== NP_001231864.1 (transaldolase), Sus scrofa ==

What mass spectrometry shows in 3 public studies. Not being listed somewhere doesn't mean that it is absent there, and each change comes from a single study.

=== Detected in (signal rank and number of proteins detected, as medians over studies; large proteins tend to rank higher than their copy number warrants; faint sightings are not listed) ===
  muscle satellite cells | #240 of 2700 (1 study)
  skeletal muscle (upper arm) | #550 of 1600 (1 study)
  skeletal muscle | #620 of 1800 (2 studies, 590 to 650)
  skeletal muscle (thigh) | #660 of 1700 (1 study)
  heart | #670 of 1700 (1 study)
  biceps femoris muscle | #620 of 910 (1 study)

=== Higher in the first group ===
  skeletal muscle of domestic pigs; DMD exon 52 deletion vs wild type, younger than 1 week: 2.6x (n=4)